**SAOUHSC_00211 – IU_nuc_hydro domain-containing protein, Staphylococcus aureus**

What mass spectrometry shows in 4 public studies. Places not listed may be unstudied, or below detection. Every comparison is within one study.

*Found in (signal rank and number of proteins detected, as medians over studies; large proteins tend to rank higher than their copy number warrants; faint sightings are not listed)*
  cultured cells	rank 950 of 1600 (3 studies, 930 to 1000)

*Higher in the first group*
  Staphylococcus aureus USA300 JE2 strains grown in Mueller-Hinton broth; monensin-resistant mutant 1 vs susceptible parent strain: 1.8x (n=2)
  Staphylococcus aureus USA300 JE2 strains grown in Mueller-Hinton broth; monensin-resistant mutant 2 vs susceptible parent strain: 1.7x (n=2)
  Staphylococcus aureus USA300 JE2 strains grown in Mueller-Hinton broth; monensin-resistant mutant 3 vs susceptible parent strain: 2x (n=2)
  Staphylococcus aureus USA300 JE2 strains grown in Mueller-Hinton broth; monensin-resistant mutant 4 vs susceptible parent strain: 1.9x (n=2)